Transcriptional regulator (HVO_2861), Haloferax volcanii

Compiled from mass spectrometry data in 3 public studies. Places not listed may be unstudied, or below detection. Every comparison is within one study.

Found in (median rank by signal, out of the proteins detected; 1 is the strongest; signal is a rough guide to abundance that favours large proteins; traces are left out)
- cultured cells — #440 of 2100 (2 studies, 290 to 580)

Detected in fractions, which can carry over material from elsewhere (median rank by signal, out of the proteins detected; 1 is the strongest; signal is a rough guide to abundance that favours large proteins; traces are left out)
- cultured cells, soluble fraction — #240 of 2200 (1 study)
- cultured cells, membranes — #460 of 2200 (1 study)